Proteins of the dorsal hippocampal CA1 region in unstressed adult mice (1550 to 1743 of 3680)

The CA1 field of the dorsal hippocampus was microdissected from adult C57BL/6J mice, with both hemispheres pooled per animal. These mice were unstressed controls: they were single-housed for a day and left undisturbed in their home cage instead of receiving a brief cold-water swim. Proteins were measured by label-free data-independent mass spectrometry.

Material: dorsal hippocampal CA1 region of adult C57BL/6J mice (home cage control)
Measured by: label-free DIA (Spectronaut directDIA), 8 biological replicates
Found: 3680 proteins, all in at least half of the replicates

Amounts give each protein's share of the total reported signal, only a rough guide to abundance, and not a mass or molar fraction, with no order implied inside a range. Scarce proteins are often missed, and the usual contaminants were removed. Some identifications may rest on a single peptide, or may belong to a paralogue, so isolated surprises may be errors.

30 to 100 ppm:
Acad8 (Isobutyryl-CoA dehydrogenase, mitochondrial)
Acadvl (Very long-chain specific acyl-CoA dehydrogenase, mitochondrial)
Acsf2 (Medium-chain acyl-CoA ligase ACSF2, mitochondrial)
Acsl3 (Fatty acid CoA ligase Acsl3)
Adam10 (Disintegrin and metalloproteinase domain-containing protein 10)
Adk (Adenosine kinase)
Adprh (ADP-ribosylhydrolase ARH1)
Anln (Anillin)
Ap1g1 (AP-1 complex subunit gamma-1)
Ap1s1 (AP-1 complex subunit sigma-1A)
Apex1 (DNA repair nuclease/redox regulator APEX1)
Araf (Serine/threonine-protein kinase A-Raf)
Arfip2 (Arfaptin-2)
Arhgef7 (Rho guanine nucleotide exchange factor 7)
Arrb1 (Beta-arrestin-1)
Arsb (Arylsulfatase B)
Atg3 (Ubiquitin-like-conjugating enzyme ATG3)
Atp9a (Probable phospholipid-transporting ATPase IIA)
Atxn10 (Ataxin-10)
Bcl2l13 (Bcl-2-like protein 13)
Brsk2 (Serine/threonine-protein kinase BRSK2)
C2cd2l (Phospholipid transfer protein C2CD2L)
Ca4 (Carbonic anhydrase 4)
Calb1 (Calbindin)
Cbr4 (3-oxoacyl-[acyl-carrier-protein] reductase)
Ccdc6 (Coiled-coil domain-containing protein 6)
Chl1 (Neural cell adhesion molecule L1-like protein)
Clybl (Citramalyl-CoA lyase, mitochondrial)
Cmas (N-acylneuraminate cytidylyltransferase)
Cmpk2 (UMP-CMP kinase 2, mitochondrial)
Comtd1 (Catechol O-methyltransferase domain-containing protein 1)
Cops5 (COP9 signalosome complex subunit 5)
Crat (Carnitine O-acetyltransferase)
Crkl (Crk-like protein)
Crtc1 (CREB-regulated transcription coactivator 1)
Cuta (Protein CutA)
Cyb5a (Cytochrome b5)
Cyp46a1 (Cholesterol 24-hydroxylase)
Dazap1 (DAZ-associated protein 1)
Dbt (Lipoamide acyltransferase component of branched-chain alpha-keto acid dehydrogenase complex, mitochondrial)
Dcaf7 (DDB1- and CUL4-associated factor 7)
Ddx17 (Probable ATP-dependent RNA helicase DDX17)
Dgkg (Diacylglycerol kinase gamma)
Diras1 (GTP-binding protein Di-Ras1)
Dnajc5 (DnaJ homolog subfamily C member 5)
Drg2 (Developmentally-regulated GTP-binding protein 2)
Dynll1 (Dynein light chain 1, cytoplasmic)
Eif3e (Eukaryotic translation initiation factor 3 subunit E)
Eif3i (Eukaryotic translation initiation factor 3 subunit I)
Eif5a (Eukaryotic translation initiation factor 5A-1)
Eloc (Elongin-C)
Ergic1 (Endoplasmic reticulum-Golgi intermediate compartment protein 1)
Etf1 (Eukaryotic peptide chain release factor subunit 1)
Ethe1 (Persulfide dioxygenase ETHE1, mitochondrial)
Exoc1 (Exocyst complex component 1)
Fahd1 (Oxaloacetate tautomerase FAHD1, mitochondrial)
Fam98b (Protein FAM98B)
Fau (Ubiquitin-like FUBI-ribosomal protein eS30 fusion protein)
Fermt2 (Fermitin family homolog 2)
Fgd5 (FYVE, RhoGEF and PH domain-containing protein 5)
Fhl1 (Four and a half LIM domains protein 1)
Flad1 (FAD synthase)
Fsd1 (Fibronectin type III and SPRY domain-containing protein 1)
Ftl1 (Ferritin light chain 1)
G3bp1 (Ras GTPase-activating protein-binding protein 1)
G3bp2 (Ras GTPase-activating protein-binding protein 2)
G6pdx (Glucose-6-phosphate 1-dehydrogenase X)
Gabbr2 (Gamma-aminobutyric acid type B receptor subunit 2)
Gabrb2 (Gamma-aminobutyric acid receptor subunit beta-2)
Gabrb3 (Gamma-aminobutyric acid receptor subunit beta-3)
Gabrg2 (Gamma-aminobutyric acid receptor subunit gamma-2)
Gcdh (Glutaryl-CoA dehydrogenase, mitochondrial)
Gja1 (Gap junction alpha-1 protein)
Golga3 (Golgin subfamily A member 3)
Gpr37 (Prosaposin receptor GPR37)
Grin2a (Glutamate receptor ionotropic, NMDA 2A)
Gsk3a (Glycogen synthase kinase-3 alpha)
Gspt1 (Eukaryotic peptide chain release factor GTP-binding subunit ERF3A)
Gyg1 (Glycogenin-1)
Hcn1 (Potassium/sodium hyperpolarization-activated cyclic nucleotide-gated channel 1)
Hdac11 (Histone deacetylase 11)
Hnrnph2 (Heterogeneous nuclear ribonucleoprotein H2)
Htra2 (Serine protease HTRA2, mitochondrial)
Htt (Huntingtin)
Huwe1 (E3 ubiquitin-protein ligase HUWE1)
Ist1 (IST1 homolog)
Khdrbs1 (KH domain-containing, RNA-binding, signal transduction-associated protein 1)
Kpna3 (Importin subunit alpha-4)
Lamp1 (Lysosome-associated membrane glycoprotein 1)
Lars1 (Leucine--tRNA ligase, cytoplasmic)
Lasp1 (LIM and SH3 domain protein 1)
Macrod1 (ADP-ribose glycohydrolase MACROD1)
Mapre1 (Microtubule-associated protein RP/EB family member 1)
Mars1 (Methionine--tRNA ligase, cytoplasmic)
Mccc1 (Methylcrotonoyl-CoA carboxylase subunit alpha, mitochondrial)
Mecp2 (Methyl-CpG-binding protein 2)
Mink1 (Misshapen-like kinase 1)
Mlec (Malectin)
Mmut (Methylmalonyl-CoA mutase, mitochondrial)
Mobp (Myelin-associated oligodendrocyte basic protein)
Mpc1 (Mitochondrial pyruvate carrier 1)
Mtfp1 (Mitochondrial fission process protein 1)
Mtmr1 (Phosphatidylinositol-3-phosphate phosphatase MTMR1)
Myo1d (Unconventional myosin-Id)
Nampt (Nicotinamide phosphoribosyltransferase)
Nebl (LIM zinc-binding domain-containing Nebulette)
Nomo1 (BOS complex subunit NOMO1)
Nova1 (RNA-binding protein Nova-1)
Nptxr (Neuronal pentraxin receptor)
Nrn1 (Neuritin)
Nsfl1c (NSFL1 cofactor p47)
Ntrk3 (NT-3 growth factor receptor)
Nudt2 (Bis(5'-nucleosyl)-tetraphosphatase [asymmetrical])
Osbp (Oxysterol-binding protein 1)
Pafah1b3 (Platelet-activating factor acetylhydrolase IB subunit alpha1)
Pde1b (Dual specificity calcium/calmodulin-dependent 3',5'-cyclic nucleotide phosphodiesterase 1B)
Pdia4 (Protein disulfide-isomerase A4)
Pdk2 ([Pyruvate dehydrogenase (acetyl-transferring)] kinase isozyme 2, mitochondrial)
Pitpnb (Phosphatidylinositol transfer protein beta isoform)
Pmpcb (Mitochondrial-processing peptidase subunit beta)
Pnp (Purine nucleoside phosphorylase)
Ppm1g (Protein phosphatase 1G)
Prkar1a (cAMP-dependent protein kinase type I-alpha regulatory subunit)
Prkar1b (cAMP-dependent protein kinase type I-beta regulatory subunit)
Prodh (Proline dehydrogenase 1, mitochondrial)
Prune1 (Exopolyphosphatase PRUNE1)
Pts (6-pyruvoyl tetrahydrobiopterin synthase)
Puf60 (Poly(U)-binding-splicing factor PUF60)
Pycr3 (Pyrroline-5-carboxylate reductase 3)
Rab23 (Ras-related protein Rab-23)
Rab4b (Ras-related protein Rab-4B)
Rabif (Guanine nucleotide exchange factor MSS4)
Rap1gap (Rap1 GTPase-activating protein 1)
Rapgef4 (Rap guanine nucleotide exchange factor 4)
Rdx (Radixin)
Relch (RAB11-binding protein RELCH)
Rida (2-iminobutanoate/2-iminopropanoate deaminase)
Rin1 (Ras and Rab interactor 1)
Rnf7 (RING-box protein 2)
Rpl28 (Large ribosomal subunit protein eL28)
Rpl9 (Large ribosomal subunit protein uL6)
Rps15 (Small ribosomal subunit protein uS19)
Rps23 (Small ribosomal subunit protein uS12)
Rsu1 (Ras suppressor protein 1)
Sae1 (SUMO-activating enzyme subunit 1)
Scn9a (Sodium channel protein type 9 subunit alpha)
Sdr39u1 (Epimerase family protein SDR39U1)
Sf3b3 (Splicing factor 3B subunit 3)
Sh3bgrl (Adapter Sh3bgrl)
Sh3gl1 (Endophilin-A2)
Sh3glb1 (Endophilin-B1)
Shank2 (SH3 and multiple ankyrin repeat domains protein 2)
Slc17a6 (Vesicular glutamate transporter 2)
Slc25a18 (Mitochondrial glutamate carrier 2)
Slc38a3 (Sodium-coupled neutral amino acid transporter 3)
Slc44a2 (Choline transporter-like protein 2)
Smap1 (Stromal membrane-associated protein 1)
Snrpe (Small nuclear ribonucleoprotein E)
Snx4 (Sorting nexin-4)
Sorbs2 (Sorbin and SH3 domain-containing protein 2)
Srgap3 (SLIT-ROBO Rho GTPase-activating protein 3)
Ssb (Lupus La protein homolog)
Ssr1 (Translocon-associated protein subunit alpha)
Stam (Signal transducing adapter molecule 1)
Strap (Serine-threonine kinase receptor-associated protein)
Strn3 (Striatin-3)
Stx6 (Syntaxin-6)
Stxbp5l (Syntaxin-binding protein 5-like)
Syne2 (Nesprin-2)
Syt3 (Synaptotagmin-3)
Tagln2 (Transgelin-2)
Timm44 (Mitochondrial import inner membrane translocase subunit TIM44)
Timm9 (Mitochondrial import inner membrane translocase subunit Tim9)
Tiprl (TIP41-like protein)
Tmed9 (Transmembrane emp24 domain-containing protein 9)
Tmem30a (Cell cycle control protein 50A)
Tmem35a (Novel acetylcholine receptor chaperone)
Tmem9b (Transmembrane protein 9B)
Tmx2 (Thioredoxin-related transmembrane protein 2)
Tnks1bp1 (182 kDa tankyrase-1-binding protein)
Tom1 (Target of Myb1 membrane trafficking protein)
Trim9 (E3 ubiquitin-protein ligase TRIM9)
Trmt112 (Multifunctional methyltransferase subunit TRM112-like protein)
Tsc22d1 (TSC22 domain family protein 1)
Tsn (Translin)
Uba2 (SUMO-activating enzyme subunit 2)
Uba3 (NEDD8-activating enzyme E1 catalytic subunit)
Ube2i (SUMO-conjugating enzyme UBC9)
Ube2o ((E3-independent) E2 ubiquitin-conjugating enzyme UBE2O)
Ufc1 (Ubiquitin-fold modifier-conjugating enzyme 1)
Ufd1 (Ubiquitin recognition factor in ER-associated degradation protein 1)
Vps53 (Vacuolar protein sorting-associated protein 53 homolog)
Wdr48 (WD repeat-containing protein 48)
Zc2hc1a (Zinc finger C2HC domain-containing protein 1A)